# SUN2, Sad1 and UNC84 domain containing 2 in Equus caballus

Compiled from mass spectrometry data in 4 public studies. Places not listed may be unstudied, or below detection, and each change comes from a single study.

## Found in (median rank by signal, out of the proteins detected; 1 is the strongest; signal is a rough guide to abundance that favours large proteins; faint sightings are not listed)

- deep digital flexor tendon — rank 620 of 3900 (1 study)
- superficial digital flexor tendon — rank 690 of 4600 (1 study)
- common digital extensor tendon — rank 790 of 3800 (1 study)
- myofibroblasts — rank 900 of 3200 (1 study)
- articular cartilage — rank 1800 of 3000 (1 study)
- right atrium — rank 2400 of 4800 (1 study)
- left atrium — rank 2600 of 4500 (1 study)
- left ventricle — rank 2800 of 4500 (1 study)
- right ventricle — rank 2900 of 4600 (1 study)